## At1g06900, Nardilysin-like, Arabidopsis thaliana

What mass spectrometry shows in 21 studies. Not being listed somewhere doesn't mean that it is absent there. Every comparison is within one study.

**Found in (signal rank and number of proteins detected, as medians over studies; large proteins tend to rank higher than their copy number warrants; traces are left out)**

* cell suspension culture | no. 1300 of 4800 (1 study)
* mature pollen | no. 2000 of 3700 (1 study)
* seedling | no. 2600 of 5400 (8 studies, middle half 1500 to 3300)
* root | no. 2900 of 7100 (4 studies, 2300 to 4000)
* whole plant | no. 3200 of 7700 (2 studies, 1400 to 4900)
* cultured cells | no. 2900 of 4700 (2 studies, 1900 to 3900)
* seed | no. 4500 of 7800 (1 study)

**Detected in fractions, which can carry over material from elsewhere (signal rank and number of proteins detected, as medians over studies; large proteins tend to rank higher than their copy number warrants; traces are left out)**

* hypocotyl, cytosol | no. 560 of 2900 (1 study)
* cell suspension culture, soluble fraction | no. 1200 of 6000 (1 study)

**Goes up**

* roots of 14-day-old Arabidopsis thaliana seedlings grown on MS Gelzan plates | proUBQ10::sfGFP-MfnG (OMY-producing) vs wild type | 1.6-fold (n=3)
* shoots of 14-day-old Arabidopsis thaliana seedlings grown on MS Gelzan plates | proUBQ10::sfGFP-MfnG (OMY-producing) vs wild type | 1.6-fold (n=3)

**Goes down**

* Arabidopsis thaliana cell suspension cultures | light-grown vs dark-grown | 1.5-fold (n=4)